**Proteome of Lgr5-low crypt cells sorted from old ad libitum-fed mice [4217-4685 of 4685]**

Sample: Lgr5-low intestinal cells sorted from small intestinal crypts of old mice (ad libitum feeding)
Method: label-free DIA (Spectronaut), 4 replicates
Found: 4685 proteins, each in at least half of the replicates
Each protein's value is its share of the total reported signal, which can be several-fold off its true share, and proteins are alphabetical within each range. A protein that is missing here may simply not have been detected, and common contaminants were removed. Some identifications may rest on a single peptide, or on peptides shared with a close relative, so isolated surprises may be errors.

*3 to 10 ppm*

| gene | protein id |
| --- | --- |
| Aatf | Q9JKX4 |
| Abcb11 | Q9QY30 |
| Abhd10 | Q6PE15 |
| Abl1 | P00520 |
| Ace | P09470 |
| Acot2 | Q9QYR9 |
| Acp2 | P24638 |
| Acp3 | Q8CE08 |
| Adck5 | Q80V03 |
| Adgre5 | Q9Z0M6 |
| Afg3l1 | Q920A7 |
| Agap3 | Q8VHH5 |
| Akap10 | O88845 |
| Akt2 | Q60823 |
| Aktip | Q64362 |
| Aldh4a1 | Q8CHT0 |
| Alg11 | Q3TZM9 |
| Alox5 | P48999 |
| Anapc2 | Q8BZQ7 |
| Anapc4 | Q91W96 |
| Angel2 | Q8K1C0 |
| Ankle2 | Q6P1H6 |
| Appl1 | Q8K3H0 |
| Arhgap12 | Q8C0D4 |
| Arhgef10l | A2AWP8 |
| Asb6 | Q91ZU1 |
| Ascc2 | Q91WR3 |
| Asf1b | Q9DAP7 |
| Atad2 | Q8CDM1 |
| Atf7ip | Q7TT18 |
| Atm | Q62388 |
| Atp6ap1 | Q9R1Q9 |
| Atpaf1 | Q811I0 |
| Atxn3 | Q9CVD2 |
| Aven | Q9D9K3 |
| Bag4 | Q8CI61 |
| Basp1 | Q91XV3 |
| Baz1a | O88379 |
| Bcl2l15 | Q08ED0 |
| Bco2 | Q99NF1 |
| Bin1 | O08539 |
| Bloc1s5 | Q8R015 |
| Bod1l | E9Q6J5 |
| Bpgm | P15327 |
| Brat1 | Q8C3R1 |
| C2cd2l | Q80X80 |
| Ca2 | P00920 |
| Cbfb | Q08024 |
| Ccdc86 | Q9JJ89 |
| Ccdc90b | Q8C3X2 |
| Ccdc91 | Q9D8L5 |
| Ccnk | O88874 |
| Ccnl2 | Q9JJA7 |
| Ccnt1 | Q9QWV9 |
| Cd82 | P40237 |
| Cdc42bpg | Q80UW5 |
| Cdca3 | Q99M54 |
| Cdca8 | Q8BHX3 |
| Cdk2ap1 | O35207 |
| Cds2 | Q99L43 |
| Cebpz | P53569 |
| Cep43 | Q66JX5 |
| Cfap298 | Q8BL95 |
| Cfb | P04186 |
| Cggbp1 | Q8BHG9 |
| Chka | O54804 |
| Chm | Q9QXG2 |
| Chp2 | Q9D869 |
| Chuk | Q60680 |
| Ciao1 | Q99KN2 |
| Ciao3 | Q7TMW6 |
| Cip2a | Q8BWY9 |
| Clec2d | Q91V08 |
| Clec2i | Q9WVF9 |
| Clmn | Q8C5W0 |
| Cnpy4 | Q8BQ47 |
| Cog8 | Q9JJA2 |
| Commd1 | Q8K4M5 |
| Commd8 | Q9CZG3 |
| Cox11 | Q6P8I6 |
| Crebbp | P45481 |
| Crls1 | Q80ZM8 |
| Cry1 | P97784 |
| Ctdspl2 | Q8BG15 |
| Cutc | Q9D8X1 |
| Cyp2c40 | P56657 |
| Cyp2j6 | O54750 |
| Cyp3a11 | Q64459 |
| Cyp3a25 | O09158 |
| Dab1 | P97318 |
| Dapk3 | O54784 |
| Ddx49 | Q4FZF3 |
| Ddx51 | Q6P9R1 |
| Ddx52 | Q8K301 |
| Dennd2d | Q91VV4 |
| Dhrs13 | Q5SS80 |
| Diaph2 | O70566 |
| Dicer1 | Q8R418 |
| Dock5 | B2RY04 |
| Dph2 | Q9CR25 |
| Dqx1 | Q924H9 |
| Ehmt1 | Q5DW34 |
| Ehmt2 | Q9Z148 |
| Eif4g3 | Q80XI3 |
| Eml3 | Q8VC03 |
| Enpp3 | Q6DYE8 |
| Epn1 | Q80VP1 |
| Erc1 | Q99MI1 |
| Ercc6l | Q8BHK9 |
| Ern2 | Q9Z2E3 |
| Esf1 | Q3V1V3 |
| Exoc3 | Q6KAR6 |
| Fam234b | Q8BYI8 |
| Fastkd5 | Q7TMV3 |
| Fhod1 | Q6P9Q4 |
| Fiz1 | Q9WTJ4 |
| Flad1 | Q8R123 |
| Flna | Q8BTM8 |
| Fn3krp | Q8K274 |
| Fnbp4 | Q6ZQ03 |
| Foxp1 | P58462 |
| Foxp4 | Q9DBY0 |
| Fpgs | P48760 |
| Gemin6 | Q9CX53 |
| Gimd1 | E9PW74 |
| Gins1 | Q9CZ15 |
| Gins4 | Q99LZ3 |
| Gk | Q64516 |
| Gmeb2 | P58929 |
| Gmnn | O88513 |
| Gpr107 | Q8BUV8 |
| Gramd4 | Q8CB44 |
| Gse1 | Q3U3C9 |
| Gstm6 | O35660 |
| Gtf2h1 | Q9DBA9 |
| Gtf2h3 | Q8VD76 |
| Gtf2h4 | O70422 |
| Guca2b | O09051 |
| Hdac6 | Q9Z2V5 |
| Heatr5a | Q5PRF0 |
| Heatr6 | Q6P1G0 |
| Heph | Q9Z0Z4 |
| Herpud1 | Q9JJK5 |
| Hmg20a | Q9DC33 |
| Hmmr | Q00547 |
| Hpgd | Q8VCC1 |
| Hsd3b3 | P26150 |
| Iba57 | Q8CAK1 |
| Ifit1 | Q64282 |
| Ift20 | Q61025 |
| Ighv1-62-3/Ighv1-72 | P01748 |
| Incenp | Q9WU62 |
| Inip | Q3TXT3 |
| Ints12 | Q9D168 |
| Isg15 | Q64339 |
| Itfg1 | Q99KW9 |
| Itpr2 | Q9Z329 |
| Kbtbd11 | Q8BNW9 |
| Kcnn4 | O89109 |
| Kif15 | Q6P9L6 |
| Kif23 | E9Q5G3 |
| Kif2c | Q922S8 |
| Ldb3 | Q9JKS4 |
| Lgmn | O89017 |
| Llph | Q9D945 |
| Lrrc1 | Q80VQ1 |
| Lsg1 | Q3UM18 |
| Lsm1 | Q8VC85 |
| Ltv1 | Q6NSQ7 |
| Maf1 | Q9D0U6 |
| Magi1 | Q6RHR9 |
| Magi3 | Q9EQJ9 |
| Man2b2 | O54782 |
| Mapkap1 | Q8BKH7 |
| Mapkapk2 | P49138 |
| Mark3 | Q03141 |
| Mbp | P04370 |
| Mcl1 | P97287 |
| Meak7 | Q8K0P3 |
| Med15 | Q924H2 |
| Med21 | Q9CQ39 |
| Med24 | Q99K74 |
| Med28 | Q920D3 |
| Mef2a/Mef2d/Mef2c | Q60929 |
| Mep1a | P28825 |
| Mgme1 | Q9CXC3 |
| Micall2 | Q3TN34 |
| Mier1 | Q5UAK0 |
| Mindy1 | Q76LS9 |
| Mkln1 | O89050 |
| Mlycd | Q99J39 |
| Mnat1 | P51949 |
| Mpp7 | Q8BVD5 |
| Mrps18a | Q99N85 |
| Mtm1 | Q9Z2C5 |
| Muc4 | Q8JZM8 |
| Mvb12a | Q78HU3 |
| Naa16 | Q9DBB4 |
| Naf1 | Q3UMQ8 |
| Naip2 | Q9QUK4 |
| Nbea | Q9EPN1 |
| Ncapd3 | Q6ZQK0 |
| Nde1/Ndel1 | Q9CZA6 |
| Nemf | Q8CCP0 |
| Nenf | Q9CQ45 |
| Nfkb2 | Q9WTK5 |
| Nipbl | Q6KCD5 |
| Nmnat1 | Q9EPA7 |
| Noc3l | Q8VI84 |
| Nol10 | Q5RJG1 |
| Noxa1 | Q8CJ00 |
| Nptn | P97300 |
| Nsmce2 | Q91VT1 |
| Nsmce3 | Q9CPR8 |
| Nsrp1 | Q5NCR9 |
| Nsun5 | Q8K4F6 |
| Nudt13 | Q8JZU0 |
| Nusap1 | Q9ERH4 |
| Oasl1 | Q8VI94 |
| Ogfod1 | Q3U0K8 |
| Optn | Q8K3K8 |
| P01636 | P01636 |
| P01843 | P01843 |
| P18528 | P18528 |
| Pals1 | Q9JLB2 |
| Pank1 | Q8K4K6 |
| Parg | O88622 |
| Patj | Q63ZW7 |
| Pbxip1 | Q3TVI8 |
| Pcif1 | P59114 |
| Pclo | Q9QYX7 |
| Pdzk1 | Q9JIL4 |
| Pex13 | Q9D0K1 |
| Pex16 | Q91XC9 |
| Pex39 | Q9D727 |
| Pfkfb2 | P70265 |
| Pglyrp1 | O88593 |
| Phf8 | Q80TJ7 |
| Phldb1 | Q6PDH0 |
| Pick1 | Q62083 |
| Pign | Q9R1S3 |
| Pik3c2a | Q61194 |
| Pik3r4 | Q8VD65 |
| Plb1 | Q3TTY0 |
| Plek2 | Q9WV52 |
| Pnpla6 | Q3TRM4 |
| Pogz | Q8BZH4 |
| Polr1b | P70700 |
| Polr1e | Q8K202 |
| Polr1g | Q76KJ5 |
| Polr2d | Q9D7M8 |
| Ppil2 | Q9D787 |
| Ppox | P51175 |
| Prkacb | P68181 |
| Prmt3 | Q922H1 |
| Prrc2b | Q7TPM1 |
| Prune1 | Q8BIW1 |
| Psme4 | Q5SSW2 |
| Psmg4 | P0C7N9 |
| Ptpn23 | Q6PB44 |
| Pum2 | Q80U58 |
| Pxk | Q8BX57 |
| Pycr1 | Q922W5 |
| Q9CQM1 | Q9CQM1 |
| Q9CYI0 | Q9CYI0 |
| Q9D7E4 | Q9D7E4 |
| Qsox2 | Q3TMX7 |
| Rab24 | P35290 |
| Rab3c | P62823 |
| Rabepk | Q8VCH5 |
| Rabgap1 | A2AWA9 |
| Rabl3 | Q9D4V7 |
| Rad51 | Q08297 |
| Ralbp1 | Q62172 |
| Rap1gap | A2ALS5 |
| Rbm38 | Q62176 |
| Rbm42 | Q91V81 |
| Rbm45 | Q8BHN5 |
| Retreg2 | Q6NS82 |
| Rgs3 | Q9DC04 |
| Rhoc | Q62159 |
| Ring1 | O35730 |
| Rint1 | Q8BZ36 |
| Riox1 | Q9JJF3 |
| Rnaset2 | Q9CQ01 |
| Rnf31 | Q924T7 |
| Rnf7 | Q9WTZ1 |
| Rpe | Q8VEE0 |
| Rptor | Q8K4Q0 |
| Rtkn | Q8C6B2 |
| Sap130 | Q8BIH0 |
| Sbf1 | Q6ZPE2 |
| Scg2 | Q03517 |
| Scg3 | P47867 |
| Scoc | Q78YZ6 |
| Scrn3 | Q3TMH2 |
| Sdf2 | Q9DCT5 |
| Sdhaf4 | Q8BTE0 |
| Sel1l3 | Q80TS8 |
| Sgf29 | Q9DA08 |
| Sh3rf1 | Q69ZI1 |
| Sharpin | Q91WA6 |
| Shc1 | P98083 |
| Shroom3 | Q9QXN0 |
| Slc12a6 | Q924N4 |
| Slc25a42 | Q8R0Y8 |
| Slc26a6 | Q8CIW6 |
| Slc38a2 | Q8CFE6 |
| Slc39a4 | Q78IQ7 |
| Slc43a2 | Q8CGA3 |
| Slc4a7 | Q8BTY2 |
| Slc6a6 | O35316 |
| Slc7a6os | Q7TPE5 |
| Slc9a3 | G3X939 |
| Slmap | Q3URD3 |
| Smad1 | P70340 |
| Smarcad1 | Q04692 |
| Smg1 | Q8BKX6 |
| Smg6 | P61406 |
| Smpdl3b | P58242 |
| Sms | P97355 |
| Snx15 | Q91WE1 |
| Snx18 | Q91ZR2 |
| Sorbs1 | Q62417 |
| Sp3 | O70494 |
| Spag9 | Q58A65 |
| Spast | Q9QYY8 |
| Spen | Q62504 |
| Srfbp1 | Q9CZ91 |
| Ssh3 | Q8K330 |
| Ssna1 | Q9JJ94 |
| Sst | P60041 |
| Steep1 | Q8VDP2 |
| Stim2 | P83093 |
| Stk25 | Q9Z2W1 |
| Stk38l | Q7TSE6 |
| Strn3 | Q9ERG2 |
| Stx16 | Q8BVI5 |
| Sumf2 | Q8BPG6 |
| Sun1 | Q9D666 |
| Sun2 | Q8BJS4 |
| Syf2 | Q9D198 |
| Syk | P48025 |
| Taf7 | Q9R1C0 |
| Tax1bp1 | Q3UKC1 |
| Tbc1d5 | Q80XQ2 |
| Tbx3 | P70324 |
| Tex30 | Q3TUU5 |
| Tfb1m | Q8JZM0 |
| Tgoln1 | Q62313 |
| Thap4 | Q6P3Z3 |
| Tia1 | P52912 |
| Tifa | Q793I8 |
| Timeless | Q9R1X4 |
| Timm10b | Q9WV96 |
| Tmc4 | Q7TQ65 |
| Tmed1 | Q3V009 |
| Tmem102 | Q3UPR7 |
| Tmem120a | Q8C1E7 |
| Tmem126b | Q9D1R1 |
| Tmem176b | Q9R1Q6 |
| Tmem260 | Q8BMD6 |
| Tmem30a | Q8VEK0 |
| Tmem41b | Q8K1A5 |
| Tmf1 | B9EKI3 |
| Topbp1 | Q6ZQF0 |
| Tor2a | Q8R1J9 |
| Tpd52l1 | O54818 |
| Tprg1l | Q9DBS2 |
| Tprn | A2AI08 |
| Tpx2 | A2APB8 |
| Trappc13 | Q3TIR1 |
| Trim16 | Q99PP9 |
| Trim24 | Q64127 |
| Trim32 | Q8CH72 |
| Trim65 | Q8BFW4 |
| Triobp | Q99KW3 |
| Trmt1 | Q3TX08 |
| Trmt1l | A2RSY6 |
| Trrap | Q80YV3 |
| Ttc1 | Q91Z38 |
| Ttc33 | Q9D6K7 |
| Ttr | P07309 |
| Tubal3 | Q3UX10 |
| Tubb3 | Q9ERD7 |
| Txndc15 | Q6P6J9 |
| Txnrd3 | Q99MD6 |
| Tyw1 | Q8BJM7 |
| Ube2r2 | Q6ZWZ2 |
| Ubl7 | Q91W67 |
| Ubr7 | Q8BU04 |
| Ubxn6 | Q99PL6 |
| Uckl1 | Q91YL3 |
| Unc119b | Q8C4B4 |
| Unk | Q8BL48 |
| Urb1 | Q571H0 |
| Usp33 | Q8R5K2 |
| Usp8 | Q80U87 |
| Vipas39 | Q8BGQ1 |
| Virma | A2AIV2 |
| Vps13a | Q5H8C4 |
| Vps13c | Q8BX70 |
| Vps16 | Q920Q4 |
| Vps37c | Q8R105 |
| Vps41 | Q5KU39 |
| Vps50 | Q8CI71 |
| Vti1a | O89116 |
| Washc2 | Q6PGL7 |
| Washc4 | Q3UMB9 |
| Xrn1 | P97789 |
| Zbp1 | Q9QY24 |
| Zc3h13 | E9Q784 |
| Zdhhc5 | Q8VDZ4 |
| Znf787 | Q8BIF9 |
| Znfx1 | Q8R151 |

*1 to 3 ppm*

| symbol | accession |
| --- | --- |
| Abcg8 | Q9DBM0 |
| Acox2 | Q9QXD1 |
| Anln | Q8K298 |
| Anxa1 | P10107 |
| Arhgef2 | Q60875 |
| Bud13 | Q8R149 |
| Ccdc88c | Q6VGS5 |
| Cd151 | O35566 |
| Cdk13 | Q69ZA1 |
| Custos | Q3UY34 |
| Cwf19l2 | Q8BG79 |
| Dmac2 | Q9D7K5 |
| Dph1 | Q5NCQ5 |
| Fam241a | Q9CZL2 |
| Fbxo28 | Q8BIG4 |
| Fhip2a | Q8CDM8 |
| Galnt2 | Q6PB93 |
| Hacl1 | Q9QXE0 |
| Iglc2/Iglc3 | P01844 |
| Kif20a | P97329 |
| Kmt2d | Q6PDK2 |
| Lipe | P54310 |
| Mcm3ap | Q9WUU9 |
| Med25 | Q8VCB2 |
| Ms4a10 | Q99N03 |
| Mtrf1 | Q8K126 |
| Nol8 | Q3UHX0 |
| Pik3c3 | Q6PF93 |
| Q8BGC1 | Q8BGC1 |
| Q9CYS6 | Q9CYS6 |
| Rnf181 | Q9CY62 |
| Rpf1 | Q7TND5 |
| Samd9l | Q69Z37 |
| Tarbp2 | P97473 |
| Tbcel | Q8C5W3 |
| Tppp | Q7TQD2 |
| Trappc6b | Q9D289 |
| Ugt2b17 | P17717 |
| Usp16 | Q99LG0 |
| Yaf2 | Q99LW6 |

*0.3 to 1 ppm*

| gene name | accession |
| --- | --- |
| Adam24 | Q9R160 |
| Bub1b | Q9Z1S0 |
| Cbx2 | P30658 |
| Ifrd1 | P19182 |
| Map3k21 | Q8VDG6 |
| P33monox | Q9DBN4 |
| Ptpn12 | P35831 |
| Rad9a | Q9Z0F6 |
| Rbms2 | Q8VC70 |
| S100a4 | P07091 |
| Sh2d7 | Q8BI17 |
| Tmsb4x | P20065 |
| Zbtb1 | Q91VL9 |
| Zkscan3 | Q91VW9 |